## Chlamydomonas reinhardtii RNA helicase (CHLRE_04g223850v5)

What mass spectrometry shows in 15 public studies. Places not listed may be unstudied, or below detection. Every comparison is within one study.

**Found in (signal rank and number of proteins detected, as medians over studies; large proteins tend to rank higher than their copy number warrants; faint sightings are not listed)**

  cultured cells: no. 470 of 2600 (12 studies, middle half 400 to 540)

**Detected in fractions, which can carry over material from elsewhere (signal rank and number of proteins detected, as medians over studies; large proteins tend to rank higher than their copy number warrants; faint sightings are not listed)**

  cultured cells, membranes: no. 170 of 1800 (1 study)
  cilia: no. 200 of 1100 (1 study)
  cultured cells, thylakoids: no. 330 of 2200 (1 study)